## Axl receptor protein-tyrosine kinase, Rattus norvegicus

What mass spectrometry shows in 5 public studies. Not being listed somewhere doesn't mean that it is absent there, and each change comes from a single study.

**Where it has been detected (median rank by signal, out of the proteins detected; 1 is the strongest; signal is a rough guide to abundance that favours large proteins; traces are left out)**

urine; no. 480 of 1900 (1 study)
cerebrospinal fluid; no. 690 of 990 (1 study)
NR8383 cells; no. 3800 of 6000 (1 study)

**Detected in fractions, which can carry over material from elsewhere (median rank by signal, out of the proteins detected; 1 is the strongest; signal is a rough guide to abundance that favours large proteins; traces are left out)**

L6 myoblasts, membranes; no. 370 of 6200 (1 study)

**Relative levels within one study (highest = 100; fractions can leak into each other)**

microvascular fragment spheroids 100, angiotumoroids 44

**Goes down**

angiotumoroids of primary rat breast tumor cells co-cultured with adipose-derived microvascular fragments in low-attachment culture vs spheroids of rat adipose-derived microvascular fragments grown in low-attachment culture | angiotumoroid (tumor cells plus microvascular fragments) vs microvascular fragment spheroid | 2.2× (n=4)
membrane-enriched fraction of rat L6 myoblast cell line differentiated into myotubes | 3 days of differentiation vs undifferentiated myoblasts | 1.8× (n=3)
membrane-enriched fraction of rat L6 myoblast cell line differentiated into myotubes | 7-day myotubes vs undifferentiated myoblasts | 2.5× (n=3)
rat alveolar macrophage NR8383 cells | iE-DAP (24 h) vs untreated | 2.5× (n=4)
rat alveolar macrophage NR8383 cells | iE-DAP with CDX vs iE-DAP alone | 2.1× (n=4)